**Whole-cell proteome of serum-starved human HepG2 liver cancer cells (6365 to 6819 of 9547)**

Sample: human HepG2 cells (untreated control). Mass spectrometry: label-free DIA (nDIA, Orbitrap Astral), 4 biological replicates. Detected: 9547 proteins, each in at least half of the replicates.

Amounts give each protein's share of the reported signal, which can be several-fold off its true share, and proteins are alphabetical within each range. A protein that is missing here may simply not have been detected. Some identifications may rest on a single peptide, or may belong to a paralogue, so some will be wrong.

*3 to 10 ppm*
AAGAB [Q6PD74]; ABHD13 [Q7L211]; ABHD5 [Q8WTS1]; ACBD7 [Q8N6N7]; ACP6 [Q9NPH0]; ACSM2B [Q68CK6]; ACSM5 [Q6NUN0]; ACVR1 [Q04771]; ADCY6 [O43306]; ADCY9 [O60503]; AFTPH [Q6ULP2].
AKAP10 [O43572]; ALG12 [Q9BV10]; ALKBH2 [Q6NS38]; ALKBH8 [Q96BT7]; AMMECR1 [Q9Y4X0]; ANAPC16 [Q96DE5]; ANKH [Q9HCJ1]; ANKMY2 [Q8IV38]; ANKRD10 [Q9NXR5]; ANKRD13A [Q8IZ07]; AP3S2 [P59780].
AP5Z1 [O43299]; APOL1 [O14791]; ARHGAP27 [Q6ZUM4]; ARHGAP29 [Q52LW3]; ARL6 [Q9H0F7]; ARRDC1 [Q8N5I2]; ARVCF [O00192]; ASB3 [Q9Y575]; ASB6 [Q9NWX5]; ASXL1 [Q8IXJ9]; ATAT1 [Q5SQI0].
ATG12 [O94817]; ATG2A [Q2TAZ0]; ATG2B [Q96BY7]; ATN1 [P54259]; ATP7B [P35670]; ATP9A [O75110]; ATXN1 [P54253]; AXIN2 [Q9Y2T1]; B3GNT2 [Q9NY97]; BCL2L2 [Q92843]; BECN1 [Q14457].
BIN3 [Q9NQY0]; BLOC1S6 [Q9UL45]; BMP4 [P12644]; BNIP3 [Q12983]; BRAF [P15056]; BRMS1L [Q5PSV4]; BRPF3 [Q9ULD4]; BUB1B [O60566]; C19orf47 [Q8N9M1]; C19orf53 [Q9UNZ5]; C3orf38 [Q5JPI3].
C5orf24 [Q7Z6I8]; C7orf25 [Q9BPX7]; CA14 [Q9ULX7]; CAAP1 [Q9H8G2]; CACTIN [Q8WUQ7]; CAMKK2 [Q96RR4]; CAMLG [P49069]; CAMSAP1 [Q5T5Y3]; CASP4 [P49662]; CCDC126 [Q96EE4]; CCNA2 [P20248].
CCNL2 [Q96S94]; CD9 [P21926]; CDC42SE2 [Q9NRR3]; CDC45 [O75419]; CDK11A [Q9UQ88]; CDKN1A [P38936]; CDKN1B [P46527]; CDKN2AIPNL [Q96HQ2]; CENPE [Q02224]; CENPI [Q92674]; CENPN [Q96H22].
CENPU [Q71F23]; CEP41 [Q9BYV8]; CEP76 [Q8TAP6]; CEP97 [Q8IW35]; CFB [P00751]; CGN [Q9P2M7]; CHN2 [P52757]; CHSY1 [Q86X52]; CHTF8 [P0CG13]; CIR1 [Q86X95]; CIZ1 [Q9ULV3].
CKMT1A [P12532]; CLASRP [Q8N2M8]; CLN3 [Q13286]; CMTM4 [Q8IZR5]; CMTM7 [Q96FZ5]; CNEP1R1 [Q8N9A8]; COCH [O43405]; COL26A1 [Q96A83]; COL6A1 [P12109]; CPLX1 [O14810]; CPNE8 [Q86YQ8].
CRB3 [Q9BUF7]; CRCP [O75575]; CROT [Q9UKG9]; CTBS [Q01459]; CTHRC1 [Q96CG8]; CWC25 [Q9NXE8]; CWF19L2 [Q2TBE0]; CYB5R4 [Q7L1T6]; CYP4F12 [Q9HCS2]; DCBLD2 [Q96PD2]; DDHD1 [Q8NEL9].
DEF6 [Q9H4E7]; DEGS1 [O15121]; DENND11 [A4D1U4]; DGKA [P23743]; DIS3L [Q8TF46]; DMXL2 [Q8TDJ6]; DNAJC25 [Q9H1X3]; DPH6 [Q7L8W6]; DPY19L3 [Q6ZPD9]; DPYD [Q12882]; DQX1 [Q8TE96].
DTX3 [Q8N9I9]; DYRK1A [Q13627]; EEF1AKMT2 [Q5JPI9]; EIF2AK3 [Q9NZJ5]; ELF2 [Q15723]; EMP3 [P54852]; EPG5 [Q9HCE0]; ERRFI1 [Q9UJM3]; ESPN [B1AK53]; ETNK2 [Q9NVF9]; EVL [Q9UI08].
FAM171A2 [A8MVW0]; FAM76B [Q5HYJ3]; FBRS [Q9HAH7]; FBXO11 [Q86XK2]; FBXO4 [Q9UKT5]; FBXW8 [Q8N3Y1]; FDX2 [Q6P4F2]; FGFR1OP2 [Q9NVK5]; FHIT [P49789]; FHL2 [Q14192]; FOXA1 [P55317].
FOXO3B [A0A2Z4LIS9]; FOXP4 [Q8IVH2]; FPGS [Q05932]; FPGT [O14772]; FRAS1 [Q86XX4]; FRMD8 [Q9BZ67]; FYN [P06241]; GBA2 [Q9HCG7]; GBP1 [P32455]; GDAP2 [Q9NXN4]; GMEB1 [Q9Y692].
GMNN [O75496]; GON4L [Q3T8J9]; GPAT3 [Q53EU6]; GPR108 [Q9NPR9]; GPR155 [Q7Z3F1]; GPS2 [Q13227]; GRK6 [P43250]; GTF2A1L [Q9UNN4]; GTF3C6 [Q969F1]; GZF1 [Q9H116]; H3-3A [P84243].
HES1 [Q14469]; HEXD [Q8WVB3]; HGSNAT [Q68CP4]; HLF [Q16534]; HMGN4 [O00479]; HOOK2 [Q96ED9]; HPS3 [Q969F9]; HPS5 [Q9UPZ3]; HUS1 [O60921]; IFT74 [Q96LB3]; IL17RA [Q96F46].
ILRUN [Q9H6K1]; ING1 [Q9UK53]; INHBE [P58166]; IP6K1 [Q92551]; ITGB4 [P16144]; JUN [P05412]; KALRN [O60229]; KANSL1 [Q7Z3B3]; KAT2A [Q92830]; KAT5 [Q92993]; KBTBD2 [Q8IY47].
KCMF1 [Q9P0J7]; KCTD15 [Q96SI1]; KDM5D [Q9BY66]; KHDC4 [Q7Z7F0]; KIAA0930 [Q6ICG6]; KIF20B [Q96Q89]; KLHL11 [Q9NVR0]; KSR1 [Q8IVT5]; LENG1 [Q96BZ8]; LIG4 [P49917]; LIME1 [Q9H400].
LIMK2 [P53671]; LIMS2 [Q7Z4I7]; LIN9 [Q5TKA1]; LOXL4 [Q96JB6]; LRP11 [Q86VZ4]; LRRC42 [Q9Y546]; LRRC8C [Q8TDW0]; LYRM1 [O43325]; MAN2B2 [Q9Y2E5]; MAP3K3 [Q99759]; MAP4K2 [Q12851].
MAPDA [Q6DHV7]; MAPK12 [P53778]; MAPK15 [Q8TD08]; MAPK7 [Q13164]; MAPKAP1 [Q9BPZ7]; MAPKAPK5 [Q8IW41]; MARCHF6 [O60337]; MB21D2 [Q8IYB1]; MBD1 [Q9UIS9]; MCUR1 [Q96AQ8]; MDM1 [Q8TC05].
MEA1 [Q16626]; MED6 [O75586]; MEX3D [Q86XN8]; MIB1 [Q86YT6]; MICAL3 [Q7RTP6]; MICOS10 [Q5TGZ0]; MID1IP1 [Q9NPA3]; MINK1 [Q8N4C8]; MISP3 [Q96FF7]; MITD1 [Q8WV92]; MND1 [Q9BWT6].
MROH1 [Q8NDA8]; MSANTD2 [Q6P1R3]; MSL1 [Q68DK7]; MSLN [Q13421]; MSRA [Q9UJ68]; MTBP [Q96DY7]; MTCL2 [O94964]; MTERF1 [Q99551]; MTF2 [Q9Y483]; MTMR10 [Q9NXD2]; MTMR9 [Q96QG7].
MVB12B [Q9H7P6]; MZT1 [Q08AG7]; NAA60 [Q9H7X0]; NAA80 [Q93015]; NARF [Q9UHQ1]; NAT9 [Q9BTE0]; NBEA [Q8NFP9]; NCBP2AS2 [Q69YL0]; NCOA2 [Q15596]; NDST1 [P52848]; NFKBIB [Q15653].
NFXL1 [Q6ZNB6]; NINJ1 [Q92982]; NIPA1 [Q7RTP0]; NOL12 [Q9UGY1]; NOMO1 [Q15155]; NPM2 [Q86SE8]; NPRL3 [Q12980]; NRBF2 [Q96F24]; NRCAM [Q92823]; NSD3 [Q9BZ95]; NUDT6 [P53370].
NUF2 [Q9BZD4]; NUS1 [Q96E22]; OGFOD2 [Q6N063]; ORMDL2 [Q53FV1]; OSCP1 [Q8WVF1]; PAAT [Q9H8K7]; PAQR7 [Q86WK9]; PARP10 [Q53GL7]; PAXIP1 [Q6ZW49]; PBX2 [P40425]; PCDHB8 [Q9UN66].
PCDHGB3 [Q9Y5G1]; PCGF1 [Q9BSM1]; PCNT [O95613]; PCOLCE [Q15113]; PDGFRB [P09619]; PDLIM3 [Q53GG5]; PDZK1 [Q5T2W1]; PEX16 [Q9Y5Y5]; PGAP1 [Q75T13]; PHAF1 [Q9BSU1]; PHLDA1 [Q8WV24].
PHLDA3 [Q9Y5J5]; PI4KB [Q9UBF8]; PIDD1 [Q9HB75]; PIK3CA [P42336]; PIK3CB [P42338]; PIK3CG [P48736]; PITPNC1 [Q9UKF7]; PLCD1 [P51178]; PLPPR1 [Q8TBJ4]; PLXNB1 [O43157]; POLA2 [Q14181].
POLE2 [P56282]; POLR3K [Q9Y2Y1]; POMK [Q9H5K3]; POP5 [Q969H6]; PPCDC [Q96CD2]; PPIP5K1 [Q6PFW1]; PPP3CC [P48454]; PPTC7 [Q8NI37]; PRKAR1B [P31321]; PRKCZ [Q05513]; PRKD3 [O94806].
PRMT9 [Q6P2P2]; PROSER2 [Q86WR7]; PTS [Q03393]; PUS3 [Q9BZE2]; RAB28 [P51157]; RAB3IP [Q96QF0]; RAD51C [O43502]; RALGAPA2 [Q2PPJ7]; RALGPS2 [Q86X27]; RAP1GAP [P47736]; RC3H1 [Q5TC82].
REL [Q04864]; RGN [Q15493]; RGS10 [O43665]; RHBDF2 [Q6PJF5]; RILP [Q96NA2]; RIOK2 [Q9BVS4]; RIPK2 [O43353]; RMI2 [Q96E14]; RNF13 [O43567]; RNFT2 [Q96EX2]; RNPC3 [Q96LT9].
RPAP2 [Q8IXW5]; RPL26L1 [Q9UNX3]; RRN3 [Q9NYV6]; RSBN1L [Q6PCB5]; RSPRY1 [Q96DX4]; SACS [Q9NZJ4]; SASH1 [O94885]; SCARF2 [Q96GP6]; SELENON [Q9NZV5]; SEMA3B [Q13214]; SEMA6B [Q9H3T3].
SERINC5 [Q86VE9]; SERPINA6 [P08185]; SESN2 [P58004]; SESN3 [P58005]; SH3BP2 [P78314]; SIKE1 [Q9BRV8]; SIN3B [O75182]; SIPA1 [Q96FS4]; SIPA1L1 [O43166]; SIRPB1 [O00241]; SIRT6 [Q8N6T7].
SLC18B1 [Q6NT16]; SLC19A1 [P41440]; SLC19A2 [O60779]; SLC20A2 [Q08357]; SLC25A23 [Q9BV35]; SLC30A6 [Q6NXT4]; SLC35B3 [Q9H1N7]; SLC37A3 [Q8NCC5]; SLC41A3 [Q96GZ6]; SLC44A2 [Q8IWA5]; SLC6A11 [P48066].
SLC6A8 [P48029]; SLC7A11 [Q9UPY5]; SMCR8 [Q8TEV9]; SMG7 [Q92540]; SMIM26 [A0A096LP01]; SMPDL3A [Q92484]; SMUG1 [Q53HV7]; SMYD2 [Q9NRG4]; SMYD4 [Q8IYR2]; SNX11 [Q9Y5W9]; SP1 [P08047].
SP110 [Q9HB58]; SPC24 [Q8NBT2]; SREBF2 [Q12772]; SSBP3 [Q9BWW4]; STEAP1 [Q9UHE8]; STN1 [Q9H668]; SUGCT [Q9HAC7]; SUPT7L [O94864]; SYNGAP1 [Q96PV0]; TAF5L [O75529]; TAF6L [Q9Y6J9].
TAF9B [Q9HBM6]; TAPT1 [Q6NXT6]; TBC1D2 [Q9BYX2]; TDRD15 [B5MCY1]; THAP12 [O43422]; TK2 [O00142]; TMEM181 [Q9P2C4]; TMEM198 [Q66K66]; TMEM237 [Q96Q45]; TMEM50B [P56557]; TMEM51 [Q9NW97].
TNC [P24821]; TNFRSF10A [O00220]; TNFRSF21 [O75509]; TNRC6B [Q9UPQ9]; TOMM40L [Q969M1]; TOR4A [Q9NXH8]; TPST1 [O60507]; TRAM2 [Q15035]; TRIM5 [Q9C035]; TRPT1 [Q86TN4]; TSC1 [Q92574].
TSC22D4 [Q9Y3Q8]; TSPAN7 [P41732]; TTC33 [Q6PID6]; TTC39B [Q5VTQ0]; TTF2 [Q9UNY4]; TUBGCP6 [Q96RT7]; TUT1 [Q9H6E5]; TYW1 [Q9NV66]; UBTD1 [Q9HAC8]; UEVLD [Q8IX04]; ULK3 [Q6PHR2].
UNC13B [O14795]; UPF3A [Q9H1J1]; UPP1 [Q16831]; USP25 [Q9UHP3]; USP46 [P62068]; VAMP5 [O95183]; VANGL1 [Q8TAA9]; VLDLR [P98155]; VMA22 [Q96NT0]; VPS37B [Q9H9H4]; VPS54 [Q9P1Q0].
WASF1 [Q92558]; WDR7 [Q9Y4E6]; WFIKKN1 [Q96NZ8]; WWC2 [Q6AWC2]; WWOX [Q9NZC7]; WWP2 [O00308]; XIAP [P98170]; YBEY [P58557]; ZBTB10 [Q96DT7]; ZDHHC4 [Q9NPG8]; ZFC3H1 [O60293].
ZFHX3 [Q15911]; ZFP36L1 [Q07352]; ZFYVE1 [Q9HBF4]; ZFYVE26 [Q68DK2]; ZMYND11 [Q15326]; ZNF106 [Q9H2Y7]; ZNF143 [P52747]; ZNF516 [Q92618]; ZNF552 [Q9H707]; ZNF574 [Q6ZN55]; ZNF740 [Q8NDX6].
ZNF8 [P17098]; ZNF813 [Q6ZN06]; ZNFX1 [Q9P2E3]; ZNRF2 [Q8NHG8].